# Mus musculus Gm19935 Predicted gene, 19935

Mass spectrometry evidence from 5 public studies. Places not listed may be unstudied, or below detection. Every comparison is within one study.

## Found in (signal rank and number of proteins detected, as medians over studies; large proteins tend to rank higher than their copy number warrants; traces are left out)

astrocytes | #1800 of 6200 (1 study)
forebrain | #3000 of 7600 (1 study)
brain endothelial cells | #2000 of 3000 (1 study)
lung | #4700 of 9700 (1 study)

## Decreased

hippocampus of 10-week-old male mice; CMTR1 conditional knockout (Emx1-Cre) vs wild type: 1.4-fold (n=4)